## Sus scrofa NP_001245315.1 DNA topoisomerase 2-beta

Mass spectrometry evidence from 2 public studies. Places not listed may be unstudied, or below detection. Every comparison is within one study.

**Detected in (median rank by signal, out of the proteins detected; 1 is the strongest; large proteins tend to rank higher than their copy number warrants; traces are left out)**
  heart — no. 1200 of 1700 (1 study)
  muscle satellite cells — no. 1800 of 2700 (1 study)

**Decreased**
  differentiated vs proliferating, DMD, in satellite cells isolated from skeletal muscle of 3-day-old pigs and expanded in culture: 1.8× (n=4)